# RAB11FIP5 (RAB11 family interacting protein 5) in Felis catus

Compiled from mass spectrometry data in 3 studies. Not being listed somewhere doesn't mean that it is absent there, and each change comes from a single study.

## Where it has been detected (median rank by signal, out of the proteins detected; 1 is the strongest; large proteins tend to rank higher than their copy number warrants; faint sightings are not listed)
adipose tissue; #92 of 350 (1 study)
blood serum; #1100 of 1600 (1 study)
oocytes; #2200 of 3200 (1 study)